NUP50B, Nuclear pore complex protein NUP50B in Arabidopsis thaliana

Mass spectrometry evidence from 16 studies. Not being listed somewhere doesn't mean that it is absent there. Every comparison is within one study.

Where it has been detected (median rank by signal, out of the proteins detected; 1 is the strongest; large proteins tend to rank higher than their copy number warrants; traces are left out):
* whole plant	rank 1900 of 7300 (2 studies, 1400 to 2500)
* root	rank 2700 of 6200 (2 studies, 2100 to 3400)
* cell suspension culture	rank 2400 of 4800 (1 study)
* seed	rank 3200 of 7800 (1 study)
* mature pollen	rank 2300 of 3700 (1 study)
* seedling	rank 3700 of 6000 (6 studies, 1500 to 4300)

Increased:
* nitrogen starvation vs control with nitrogen — Arabidopsis thaliana Col-0 plants — 22× (n=4)

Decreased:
* carbon starvation vs control with carbon, in atg5 knockout — Arabidopsis thaliana plants — 3× (n=4)
* carbon starvation vs control with carbon, in atg7 knockout — Arabidopsis thaliana plants — 1.7× (n=4)
* carbon starvation vs control with carbon, in atg8 nine-gene mutant — Arabidopsis thaliana plants — 2.4× (n=4)

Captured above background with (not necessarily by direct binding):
* GBPL3-TurboID-3HA pull-down vs wild-type control pull-down — streptavidin pull-downs from biotin-treated 7-day-old Arabidopsis thaliana seedlings — quantified only in GBPL3 bait (n=2)
* ACINUSΔRSB-TurboID vs TurboID-YFP control — streptavidin pull-downs from 10-day-old Arabidopsis thaliana seedlings — 2.1× (n=3)